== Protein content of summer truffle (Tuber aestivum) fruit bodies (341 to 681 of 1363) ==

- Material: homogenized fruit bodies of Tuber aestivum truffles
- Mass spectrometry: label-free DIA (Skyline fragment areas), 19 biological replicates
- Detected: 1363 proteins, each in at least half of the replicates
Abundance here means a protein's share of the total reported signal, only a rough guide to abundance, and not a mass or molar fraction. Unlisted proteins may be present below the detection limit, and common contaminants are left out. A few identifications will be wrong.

symbol,description,amount (%)
C7212DRAFT_321234,Adenosylhomocysteinase,0.043
C7212DRAFT_272627,Pentafunctional AROM polypeptide,0.043
GSTUAT00006244001,Pyruvate dehydrogenase E1 component subunit beta,0.043
GSTUM_00011422001,(Perigord truffle) hypothetical protein,0.043
GSTUAT00007215001,Pyrroloquinoline quinone-dependent pyranose dehydrogenase beta-propeller domain-containing protein,0.043
GSTUAT00007944001,Enoyl reductase (ER) domain-containing protein,0.043
C7212DRAFT_280312,Cerato-platanin,0.042
GSTUAT00005426001,Isocitrate dehydrogenase [NADP],0.042
GSTUM_00004090001,Glutathione S-transferase omega-like 2,0.042
C7212DRAFT_283414,Peptide hydrolase,0.042
GSTUAT00005281001,NAD-dependent epimerase/dehydratase domain-containing protein,0.042
GSTUAT00004127001,peptidylprolyl isomerase,0.042
GSTUAT00001172001,Glutathione reductase,0.041
GSTUM_00002465001,Aminopeptidase,0.041
GSTUM_00001748001,(Perigord truffle) hypothetical protein,0.041
C7212DRAFT_278867,Glucooligosaccharide oxidase,0.041
GSTUM_00004112001,(Perigord truffle) hypothetical protein,0.041
GSTUAT00001575001,FAD/NAD(P)-binding domain-containing protein,0.041
GSTUAT00004183001,3-hydroxybutyryl-CoA dehydrogenase,0.04
GSTUAT00007217001,Argininosuccinate synthase,0.04
GSTUAT00005692001,methylmalonate-semialdehyde dehydrogenase (CoA acylating),0.04
GSTUAT00007681001,UDP-N-acetylglucosamine diphosphorylase,0.04
GSTUM_00008696001,Glucose-6-phosphate 1-dehydrogenase,0.04
C7212DRAFT_299277,Malate dehydrogenase,0.04
C7212DRAFT_308349,Heat shock protein 70,0.04
GSTUAT00001990001,Eukaryotic translation initiation factor 3 subunit M,0.04
GSTUAT00004269001,Hydantoinase B/oxoprolinase domain-containing protein,0.04
GSTUAT00002735001,CobW/HypB/UreG nucleotide-binding domain-containing protein,0.039
GSTUAT00001407001,Branched-chain-amino-acid aminotransferase,0.039
GSTUAT00004741001,ATP citrate synthase,0.039
GSTUAT00006484001,Malate synthase,0.038
GSTUAT00005556001,Uncharacterized protein,0.038
GSTUAT00000425001,Importin subunit alpha,0.038
GSTUAT00008875001,6-phosphogluconolactonase,0.038
GSTUAT00005693001,Uncharacterized protein,0.038
GSTUAT00004330001,C2H2-type domain-containing protein,0.038
GSTUAT00005427001,"C-1-tetrahydrofolate synthase, cytoplasmic",0.038
GSTUAT00007465001,"Cytochrome c oxidase subunit 6, mitochondrial",0.038
GSTUAT00002663001,3-deoxy-7-phosphoheptulonate synthase,0.038
C7212DRAFT_166732,YCII-related domain-containing protein,0.038
GSTUM_00008820001,fumarate reductase (NADH),0.038
GSTUAT00004610001,GTP-binding protein ypt1,0.037
GSTUAT00008176001,HECT-type E3 ubiquitin transferase,0.037
GSTUAT00004624001,Uncharacterized protein,0.037
GSTUAT00005117001,Pyruvate carboxylase,0.037
GSTUAT00002054001,2-methylcitrate dehydratase,0.037
GSTUAT00000913001,Uncharacterized protein,0.037
GSTUAT00003869001,proline--tRNA ligase,0.037
GSTUAT00003079001,26S proteasome regulatory subunit RPN2,0.037
GSTUAT00007452001,Uncharacterized protein,0.037
GSTUM_00010534001,Cytidine deaminase,0.037
GSTUM_00008562001,tyrosinase,0.037
GSTUAT00004273001,Cobalamin-independent methionine synthase MetE C-terminal/archaeal domain-containing protein,0.037
GSTUAT00004684001,4-hydroxyphenylpyruvate dioxygenase,0.036
RPS0,Small ribosomal subunit protein uS2,0.036
GSTUAT00005216001,Mitochondrial import inner membrane translocase subunit,0.036
GSTUAT00002671001,ATP-dependent RNA helicase DED1,0.036
GSTUAT00007158001,Nuclear movement protein nudC,0.036
GSTUAT00001429001,Tropomyosin,0.036
GSTUAT00003969001,GTP cyclohydrolase N-terminal domain-containing protein,0.036
C7212DRAFT_325948,Glutaredoxin,0.036
GSTUAT00004322001,Mitochondrial outer membrane protein porin,0.036
GSTUAT00007794001,PCI domain-containing protein,0.035
GSTUAT00007886001,"1,3-beta-glucanosyltransferase",0.035
GSTUM_00012080001,(Perigord truffle) hypothetical protein,0.035
GSTUAT00008715001,glutamine--fructose-6-phosphate transaminase (isomerizing),0.035
GSTUAT00007195001,Peptide hydrolase,0.035
GSTUAT00003451001,D-isomer specific 2-hydroxyacid dehydrogenase NAD-binding domain-containing protein,0.035
GSTUM_00007051001,(Perigord truffle) hypothetical protein,0.035
C7212DRAFT_338258,Pyruvate decarboxylase,0.035
GSTUM_00001433001,Phosphoglucomutase,0.035
GSTUAT00005314001,Septin-type G domain-containing protein,0.035
GSTUAT00008099001,UBX domain-containing protein,0.035
GSTUAT00005016001,RNA helicase,0.035
GSTUAT00008600001,acetyl-CoA C-acetyltransferase,0.035
C7212DRAFT_331454,Aldo/keto reductase,0.035
GSTUM_00011430001,(Perigord truffle) hypothetical protein,0.035
GSTUAT00003937001,Proteasome alpha-type subunits domain-containing protein,0.035
C7212DRAFT_288257,"Cytochrome c oxidase subunit 4, mitochondrial",0.035
GSTUAT00007061001,glycine--tRNA ligase,0.034
GSTUAT00005853001,UV excision repair protein RAD23,0.034
GSTUM_00003252001,Phosphoglycerate kinase,0.034
GSTUAT00005833001,NADP-dependent oxidoreductase domain-containing protein,0.034
GSTUAT00005897001,NodB homology domain-containing protein,0.034
GSTUAT00003453001,Aldehyde dehydrogenase domain-containing protein,0.034
GSTUAT00003246001,Phosphotransferase,0.034
GSTUM_00004923001,(Perigord truffle) hypothetical protein,0.033
GSTUAT00005535001,FAS1 domain-containing protein,0.033
GSTUAT00007753001,40S ribosomal protein S28,0.033
C7212DRAFT_285920,Cysteine synthase 1,0.033
GSTUAT00009058001,T-complex protein 1 subunit epsilon,0.033
GSTUAT00001904001,alpha-glucosidase,0.033
C7212DRAFT_307496,RRM domain-containing protein,0.033
C7212DRAFT_304320,ATP synthase subunit alpha,0.033
GSTUM_00008561001,(Perigord truffle) hypothetical protein,0.032
GSTUAT00005731001,J domain-containing protein,0.032
GSTUM_00007439001,Dihydrolipoyl dehydrogenase,0.032
GSTUAT00003491001,protein disulfide-isomerase,0.032
GSTUAT00004694001,Protein kinase domain-containing protein,0.032
GSTUM_00005228001,(Perigord truffle) hypothetical protein,0.032
GSTUAT00005804001,Survival factor 1,0.032
GSTUM_00008657001,Peptidyl-prolyl cis-trans isomerase,0.032
C7212DRAFT_307754,"Succinate dehydrogenase [ubiquinone] iron-sulfur subunit, mitochondrial",0.032
C7212DRAFT_360239,MICOS complex subunit MIC60,0.032
GSTUAT00008241001,RRM domain-containing protein,0.032
C7212DRAFT_296866,WSC-domain-containing protein,0.032
C7212DRAFT_342621,Thioredoxin-domain-containing protein,0.031
GSTUAT00007033001,Uncharacterized protein,0.031
GSTUM_00003538001,(Perigord truffle) hypothetical protein,0.031
GSTUAT00007600001,PH domain-containing protein,0.031
GSTUAT00000771001,RRM domain-containing protein,0.031
C7212DRAFT_291249,VWFA domain-containing protein,0.03
GSTUM_00007281001,(Perigord truffle) hypothetical protein,0.03
GSTUAT00007921001,"ATP synthase subunit g, mitochondrial",0.03
C7212DRAFT_272853,Cytidine deaminase,0.03
GSTUM_00001013001,Glutamine synthetase,0.03
GSTUAT00006668001,Serine aminopeptidase S33 domain-containing protein,0.03
ALA1,Alanine--tRNA ligase,0.03
GSTUM_00002097001,(Perigord truffle) hypothetical protein,0.03
GSTUAT00006651001,NTF2 domain-containing protein,0.03
GSTUAT00004377001,"NADH-ubiquinone oxidoreductase 78 kDa subunit, mitochondrial",0.03
GSTUAT00000758001,Ubiquitin-like domain-containing protein,0.03
GSTUAT00004261001,Ubiquitin carboxyl-terminal hydrolase,0.03
C7212DRAFT_161111,beta-glucosidase,0.03
GSTUAT00008115001,Glycine cleavage system P protein,0.029
C7212DRAFT_233155,Sulfite reductase [NADPH] subunit beta,0.029
GSTUAT00005296001,Importin-95,0.029
GSTUAT00009144001,Calnexin,0.029
GSTUAT00002229001,"Succinate--CoA ligase [ADP-forming] subunit alpha, mitochondrial",0.029
GSTUM_00000288001,(Perigord truffle) hypothetical protein,0.029
C7212DRAFT_330129,5'-deoxynucleotidase,0.029
GSTUAT00003579001,CRAL-TRIO domain-containing protein,0.029
GSTUAT00005765001,Uncharacterized protein,0.029
GSTUM_00008224001,RNA helicase,0.029
GSTUAT00005121001,threonine synthase,0.029
GSTUAT00000140001,proteasome endopeptidase complex,0.029
GSTUM_00006718001,(Perigord truffle) hypothetical protein,0.029
GSTUAT00001621001,Serine/threonine-protein phosphatase,0.029
C7212DRAFT_230446,"1,3-beta-glucanosyltransferase",0.029
C7212DRAFT_366576,Uncharacterized protein,0.028
GSTUAT00001645001,BTB domain-containing protein,0.028
GSTUM_00002247001,(Perigord truffle) hypothetical protein,0.028
GSTUAT00005416001,Cytidine deaminase,0.028
GSTUAT00001567001,Ras-like protein,0.028
C7212DRAFT_365012,Hyaluronan/mRNA-binding protein domain-containing protein,0.028
GSTUAT00001947001,Het-C-domain-containing protein,0.028
GSTUAT00007617001,"1,4-alpha-glucan-branching enzyme",0.028
GSTUM_00005850001,"Alpha-1,4 glucan phosphorylase",0.028
GSTUAT00006214001,Importin N-terminal domain-containing protein,0.028
GSTUAT00006344001,Protein-serine/threonine kinase,0.027
GSTUAT00005521001,Trehalose-6-phosphate synthase,0.027
GSTUAT00004327001,AAA+ ATPase domain-containing protein,0.027
GSTUAT00001001001,Peptidyl-prolyl cis-trans isomerase,0.027
GSTUAT00007510001,PUL domain-containing protein,0.027
GSTUAT00001969001,SGTA homodimerisation domain-containing protein,0.027
GSTUAT00003103001,Hyaluronan/mRNA-binding protein domain-containing protein,0.027
C7212DRAFT_360359,mitochondrial processing peptidase,0.027
GSTUAT00003447001,tyrosinase,0.027
C7212DRAFT_205584,HMA domain-containing protein,0.027
GSTUAT00002154001,Rho-GAP domain-containing protein,0.026
GSTUAT00007657001,Thioredoxin domain-containing protein,0.026
GSTUAT00005928001,Carrier domain-containing protein,0.026
GSTUM_00012089001,(Perigord truffle) hypothetical protein,0.026
GSTUAT00006869001,RNA helicase,0.026
C7212DRAFT_310094,NAD(P)-binding protein,0.026
GSTUAT00004621001,O-acetylhomoserine aminocarboxypropyltransferase,0.026
GSTUAT00002326001,Mitochondrial thiamine pyrophosphate carrier 1,0.026
C7212DRAFT_330914,GST N-terminal domain-containing protein,0.026
ADK1,Adenylate kinase,0.026
GSTUAT00008637001,Ribosomal protein L30 ferredoxin-like fold domain-containing protein,0.026
GSTUM_00009790001,proline--tRNA ligase,0.026
C7212DRAFT_307755,ATP synthase subunit 4,0.026
GSTUAT00002947001,Phosphoenolpyruvate carboxykinase (ATP),0.026
GSTUM_00006862001,alcohol dehydrogenase,0.026
GSTUAT00006377001,Protein transport protein SEC31,0.026
GSTUAT00000559001,Activator of Hsp90 ATPase AHSA1-like N-terminal domain-containing protein,0.026
GSTUAT00001027001,GMP synthase [glutamine-hydrolyzing],0.026
GSTUM_00002851001,(Perigord truffle) hypothetical protein,0.026
GSTUM_00008182001,T-complex protein 1 subunit zeta,0.026
GSTUM_00007342001,(Perigord truffle) hypothetical protein,0.026
GSTUAT00008257001,RRM domain-containing protein,0.026
GSTUAT00004913001,Chitin synthase,0.026
GSTUAT00003671001,Serine/threonine-protein phosphatase,0.025
GSTUAT00003107001,phenylalanine--tRNA ligase,0.025
GSTUAT00000067001,26S proteasome regulatory subunit RPN1,0.025
GSTUM_00005405001,inositol-3-phosphate synthase,0.025
GSTUAT00004119001,MICOS complex subunit MIC60,0.025
GSTUAT00007913001,Prohibitin,0.025
GSTUAT00005772001,Inositol-1-monophosphatase,0.025
GSTUM_00000988001,"Saccharopine dehydrogenase [NADP(+), L-glutamate-forming]",0.025
GSTUAT00002046001,Dienelactone hydrolase domain-containing protein,0.025
GSTUM_00009010001,(Perigord truffle) hypothetical protein,0.025
GSTUAT00007835001,Glucose-6-phosphate isomerase,0.025
GSTUM_00004291001,"ATP synthase subunit d, mitochondrial",0.025
GSTUAT00002813001,"Threonine--tRNA ligase, cytoplasmic",0.025
GSTUAT00006396001,3-isopropylmalate dehydratase,0.025
C7212DRAFT_316603,pyridoxal 5'-phosphate synthase (glutamine hydrolyzing),0.024
GSTUAT00005728001,glutamine--tRNA ligase,0.024
GSTUAT00001267001,DUF8035 domain-containing protein,0.024
GSTUAT00007257001,Tubulin alpha chain,0.024
GSTUAT00000014001,Uncharacterized protein,0.024
GSTUAT00004113001,RPEL repeat protein,0.024
GSTUM_00002926001,(Perigord truffle) hypothetical protein,0.024
GSTUAT00007183001,aldehyde dehydrogenase (NAD(+)),0.024
GSTUM_00004381001,H(+)-transporting two-sector ATPase,0.024
C7212DRAFT_301517,Importin N-terminal domain-containing protein,0.024
C7212DRAFT_330597,Transaldolase,0.024
GSTUAT00000644001,SPX domain-containing protein,0.024
GSTUAT00002672001,"Isocitrate dehydrogenase [NAD] subunit 1, mitochondrial",0.024
GSTUAT00001620001,"Cytochrome b-c1 complex subunit Rieske, mitochondrial",0.024
C7212DRAFT_223557,HSP20-like chaperone,0.024
GSTUAT00004229001,3-deoxy-7-phosphoheptulonate synthase,0.024
GSTUAT00008654001,dihydrolipoyllysine-residue (2-methylpropanoyl)transferase,0.024
C7212DRAFT_361520,Uncharacterized protein,0.023
GSTUM_00005522001,(Perigord truffle) hypothetical protein,0.023
GSTUM_00002352001,(Perigord truffle) hypothetical protein,0.023
GSTUAT00000478001,NADP-dependent oxidoreductase domain-containing protein,0.023
GSTUAT00004584001,"Cytochrome b-c1 complex subunit 2, mitochondrial",0.023
GSTUAT00005949001,Acetolactate synthase,0.023
C7212DRAFT_359685,tyrosinase,0.023
GSTUAT00008441001,RRM domain-containing protein,0.023
GSTUM_00008154001,(Perigord truffle) hypothetical protein,0.023
GSTUM_00007084001,beta-glucosidase,0.023
GSTUAT00006403001,5'-deoxynucleotidase,0.023
C7212DRAFT_335278,Redoxin,0.023
GSTUM_00011542001,Mannitol-1-phosphate 5-dehydrogenase,0.023
GSTUAT00007546001,GST N-terminal domain-containing protein,0.023
GSTUAT00005942001,MPN domain-containing protein,0.023
GSTUAT00005266001,26S proteasome regulatory subunit 4 homolog,0.023
GSTUAT00009097001,Protein phosphatase PP2A regulatory subunit B,0.023
GSTUM_00009915001,40S ribosomal protein S8,0.023
GSTUM_00001775001,(Perigord truffle) hypothetical protein,0.023
C7212DRAFT_274374,Ubiquitin carboxyl-terminal hydrolase,0.023
TIF34,Eukaryotic translation initiation factor 3 subunit I,0.023
C7212DRAFT_309992,Glycine cleavage system H protein,0.023
GSTUAT00000102001,Large ribosomal subunit protein uL4 C-terminal domain-containing protein,0.023
GSTUM_00010131001,Glycylpeptide N-tetradecanoyltransferase,0.023
GSTUM_00009589001,(Perigord truffle) hypothetical protein,0.023
GSTUM_00006890001,(Perigord truffle) hypothetical protein,0.022
GSTUAT00002192001,WSC domain-containing protein,0.022
GSTUAT00001141001,BAR domain-containing protein,0.022
GSTUAT00007636001,"Short/branched chain specific acyl-CoA dehydrogenase, mitochondrial",0.022
GSTUM_00004665001,(Perigord truffle) hypothetical protein,0.022
GSTUM_00005408001,(Perigord truffle) hypothetical protein,0.022
GSTUM_00002002001,(Perigord truffle) hypothetical protein,0.022
C7212DRAFT_326909,Carbohydrate-Binding Module Family 48 protein,0.022
GSTUM_00002517001,(Perigord truffle) hypothetical protein,0.022
GSTUAT00000607001,Neutral ceramidase,0.022
GSTUM_00007490001,"1,3-beta-glucanosyltransferase",0.022
GSTUAT00001441001,TATA-binding protein interacting (TIP20) domain-containing protein,0.022
C7212DRAFT_353789,L-lactate dehydrogenase (cytochrome),0.022
GSTUAT00000490001,"Aspartate--tRNA ligase, cytoplasmic",0.022
GSTUM_00004708001,(Perigord truffle) hypothetical protein,0.022
C7212DRAFT_332265,ATP phosphoribosyltransferase,0.022
GSTUM_00003489001,Multifunctional fusion protein,0.022
GSTUM_00000661001,"2-oxoglutarate dehydrogenase, mitochondrial",0.022
GSTUAT00007550001,Cytochrome b5 heme-binding domain-containing protein,0.022
GSTUAT00002150001,UBX domain-containing protein,0.022
GSTUAT00006251001,Uncharacterized protein,0.022
GSTUAT00001991001,Uncharacterized protein,0.022
GSTUAT00006902001,CRAL-TRIO domain-containing protein,0.021
GSTUM_00004119001,Glycogen debranching enzyme,0.021
GSTUM_00008743001,(Perigord truffle) hypothetical protein,0.021
C7212DRAFT_344456,Phosphoglycerate kinase,0.021
C7212DRAFT_351109,Alkaline phosphatase,0.021
GSTUAT00001487001,Glycylpeptide N-tetradecanoyltransferase,0.021
GSTUAT00004379001,Cytochrome c oxidase polypeptide V,0.021
GSTUM_00011894001,(Perigord truffle) hypothetical protein,0.021
GSTUM_00009080001,(Perigord truffle) hypothetical protein,0.021
GSTUAT00008526001,RRM domain-containing protein,0.021
GSTUAT00006089001,Small ribosomal subunit protein uS17 N-terminal domain-containing protein,0.021
C7212DRAFT_273389,Subtilisin-like protein,0.021
GSTUAT00000920001,Leukotriene A(4) hydrolase,0.02
GSTUM_00011480001,(Perigord truffle) hypothetical protein,0.02
GSTUAT00002006001,BHLH domain-containing protein,0.02
GSTUM_00007541001,(Perigord truffle) hypothetical protein,0.02
GSTUM_00003467001,Argininosuccinate synthase,0.02
C7212DRAFT_359203,NAD(P)-binding protein,0.02
GSTUAT00005175001,Amino acid permease/ SLC12A domain-containing protein,0.02
C7212DRAFT_178461,Coronin,0.02
GSTUAT00000319001,Peptidyl-prolyl cis-trans isomerase,0.02
MCM7,DNA replication licensing factor MCM7,0.02
C7212DRAFT_308953,Delta-aminolevulinic acid dehydratase,0.02
GSTUAT00005552001,Uncharacterized protein,0.02
C7212DRAFT_340139,Ribosomal protein 60S,0.02
GSTUAT00005720001,Proteasome subunit alpha type,0.02
GSTUAT00002358001,"Cytochrome c oxidase subunit 4, mitochondrial",0.02
GSTUM_00003867001,(Perigord truffle) hypothetical protein,0.02
GSTUAT00008063001,Serine/threonine-protein phosphatase,0.02
C7212DRAFT_328995,Mitochondrial fission process protein 1,0.02
C7212DRAFT_272517,UTP--glucose-1-phosphate uridylyltransferase,0.02
GSTUM_00008202001,(Perigord truffle) hypothetical protein,0.02
C7212DRAFT_367289,T6SS Phospholipase effector Tle1-like catalytic domain-containing protein,0.019
GSTUAT00003557001,Cystathionine beta-synthase,0.019
GSTUAT00001774001,PCI domain-containing protein,0.019
GSTUM_00001781001,(Perigord truffle) hypothetical protein,0.019
GSTUM_00000081001,(Perigord truffle) hypothetical protein,0.019
C7212DRAFT_309346,Glutamate dehydrogenase,0.019
C7212DRAFT_183337,Probable Xaa-Pro aminopeptidase P,0.019
C7212DRAFT_346802,Probable endonuclease LCL3,0.019
C7212DRAFT_326023,DUF1960-domain-containing protein,0.019
GSTUAT00006258001,Mitochondrial import inner membrane translocase subunit TIM44,0.019
GSTUAT00003931001,Structural maintenance of chromosomes protein,0.019
GSTUAT00006367001,"GrpE protein homolog, mitochondrial",0.019
GSTUM_00008874001,S-adenosylmethionine synthase,0.019
GSTUM_00000508001,Sorting nexin-3,0.019
GSTUAT00002761001,26S proteasome regulatory subunit 6B homolog,0.019
GSTUAT00002796001,Exportin-1 C-terminal domain-containing protein,0.019
GSTUAT00007538001,Probable endonuclease LCL3,0.019
GSTUM_00007537001,Pyruvate dehydrogenase E1 component subunit beta,0.019
GSTUAT00001605001,Importin N-terminal domain-containing protein,0.019
C7212DRAFT_306853,GroES-like protein,0.018
GSTUM_00011791001,Delta-aminolevulinic acid dehydratase,0.018
GSTUM_00009859001,Ornithine aminotransferase,0.018
C7212DRAFT_274938,NHL repeat-containing protein,0.018
GSTUM_00000199001,(Perigord truffle) hypothetical protein,0.018
GSTUM_00010963001,(Perigord truffle) hypothetical protein,0.018
GSTUAT00004255001,Ubiquitin-like modifier-activating enzyme ATG7,0.018
GSTUAT00004716001,Ribosomal eL28/Mak16 domain-containing protein,0.018
GSTUAT00001369001,Uncharacterized protein,0.018
C7212DRAFT_314029,FAD/NAD(P)-binding domain-containing protein,0.018
GSTUM_00008261001,(Perigord truffle) hypothetical protein,0.018
GSTUM_00008292001,Peptide hydrolase,0.018
GSTUAT00007492001,3-isopropylmalate dehydrogenase,0.018
C7212DRAFT_319086,homocitrate synthase,0.018
C7212DRAFT_228907,S-adenosyl-L-methionine-dependent methyltransferase,0.018
GSTUAT00006300001,60S ribosomal protein L8,0.018
GSTUAT00008563001,Ribosomal protein L11 C-terminal domain-containing protein,0.018
C7212DRAFT_295619,Dihydrolipoamide acetyltransferase component of pyruvate dehydrogenase complex,0.018
GSTUAT00005639001,T-complex protein 1 subunit alpha,0.018
C7212DRAFT_365847,AAA+ ATPase domain-containing protein,0.018
GSTUM_00000027001,(Perigord truffle) hypothetical protein,0.018
GSTUAT00008180001,40S ribosomal protein S6,0.018
C7212DRAFT_329695,Hydrophobic surface binding protein A,0.017
GSTUM_00010403001,(Perigord truffle) hypothetical protein,0.017
GSTUM_00008269001,60S ribosomal protein L27,0.017
C7212DRAFT_321611,Ubiquitin carboxyl-terminal hydrolase,0.017
GSTUAT00002855001,Cyanovirin-N domain-containing protein,0.017
C7212DRAFT_361832,DNase I-like protein,0.017
GSTUAT00002838001,Small ribosomal subunit protein uS15 N-terminal domain-containing protein,0.017
GSTUAT00000708001,D-xylulose reductase,0.017